Rps7 (40S ribosomal protein S7), Cavia porcellus

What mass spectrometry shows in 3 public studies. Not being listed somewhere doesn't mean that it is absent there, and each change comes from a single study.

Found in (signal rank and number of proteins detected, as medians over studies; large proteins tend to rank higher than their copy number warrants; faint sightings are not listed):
  sclera	rank 1100 of 6100 (1 study)
  cochlea	rank 580 of 1300 (1 study)
  choroid	rank 1700 of 6700 (1 study)
  retina	rank 1900 of 6600 (1 study)

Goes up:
  aortic constriction plus isoproterenol heart failure vs sham control [left ventricle free wall of guinea pig hearts]: 1.4-fold (n=4)